**Rattus norvegicus Csad (Cysteine sulfinic acid decarboxylase) [Q64611]**

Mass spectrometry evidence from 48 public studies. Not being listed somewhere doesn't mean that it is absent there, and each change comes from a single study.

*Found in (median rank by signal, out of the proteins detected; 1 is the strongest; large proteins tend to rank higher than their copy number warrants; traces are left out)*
- primary hepatocytes; #190 of 2200 (1 study)
- liver; #240 of 3000 (14 studies, middle half 170 to 400)
- urine; #460 of 1900 (1 study)
- cochlea; #600 of 2000 (1 study)
- kidney; #940 of 4000 (6 studies, 400 to 1600)
- neurointermediate lobe of pituitary; #1400 of 7400 (2 studies)
- kidney tubules; #1400 of 5900 (1 study)
- cerebellum molecular layer; #1400 of 5100 (1 study)
- lung; #1600 of 5100 (3 studies, 1300 to 2300)
- cerebellar white matter; #1600 of 4900 (1 study)
- spinal cord; #1800 of 5500 (4 studies, 1600 to 2500)
- trigeminal ganglion; #1800 of 4800 (1 study)
- oligodendrocyte precursor cells; #1600 of 3400 (1 study)
- frontal cortex; #2100 of 5800 (2 studies, 1700 to 2500)
- ovary; #1500 of 2300 (1 study)
- lateral septum; #2100 of 3800 (1 study)
- hippocampus; #2500 of 5200 (6 studies, 1200 to 3300)
- medial prefrontal cortex; #2300 of 4500 (1 study)
- brain; #2200 of 3300 (5 studies, 1400 to 2600)
- nucleus accumbens; #3000 of 5900 (2 studies, 1400 to 4600)
- submandibular gland; #3000 of 4700 (1 study)
- glomerulus; #3500 of 6200 (1 study)
- right atrium; #3800 of 5700 (1 study)
- left atrium; #3900 of 5600 (1 study)
- INS-1E cells; #6800 of 10000 (1 study)

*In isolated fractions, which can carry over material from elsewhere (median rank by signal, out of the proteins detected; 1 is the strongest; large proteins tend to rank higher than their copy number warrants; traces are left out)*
- liver, microsomes; #550 of 5400 (1 study)

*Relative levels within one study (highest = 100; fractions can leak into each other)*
- liver 100, kidney 20, heart 3, brain 3, down to testis 1
- kidney 100, lung 7, skeletal muscle 6, testis 2

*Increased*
- liver of adult male Sprague-Dawley rats fed a standard diet | high-dose disulfiram vs control diet | 2.2-fold (n=8)
- liver of rats | semaglutide vs untreated, in ZSF1 obese HFpEF rats | 1.8-fold (n=5)
- neonatal rat ventricular myocytes in culture | Tbx18 transduction vs GFP transduction | 1.5-fold (n=5)

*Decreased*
- angiotumoroids of primary rat breast tumor cells co-cultured with adipose-derived microvascular fragments in low-attachment culture vs spheroids of rat adipose-derived microvascular fragments grown in low-attachment culture | angiotumoroid (tumor cells plus microvascular fragments) vs microvascular fragment spheroid | quantified only in MVF spheroid (n=4)
- liver of adult female Wistar rats | pregnancy (day 18 of gestation) vs non-pregnant | 2.5-fold (n=7)
- liver of rats | ZSF1 obese HFpEF vs WKY control | 1.8-fold (n=5)
- lung tissue of rats | 24 h after oleic acid vs before treatment | 1.7-fold (n=3)

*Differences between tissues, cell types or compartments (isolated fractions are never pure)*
- Rattus norvegicus | brain vs liver | 12-fold lower (n=3)
- Rattus norvegicus INS-1E cells | cytoplasm vs total lysate | 2-fold higher (n=3)
- Rattus norvegicus | kidney vs lung | 11-fold higher (n=8, technical repeats)
- Rattus norvegicus | kidney vs liver | 7.5-fold lower (n=3)
- Rattus norvegicus | tubules vs glomeruli, after ex vivo perifusion | 7.1-fold higher (n=3)
- Rattus norvegicus | liver vs brain | 35-fold higher (n=8, technical repeats)
- Rattus norvegicus | lung vs kidney | 15-fold lower (n=4)
- Rattus norvegicus | leg muscle vs kidney | 14-fold lower (n=4)
- Rattus norvegicus | testis vs kidney | 59-fold lower (n=4)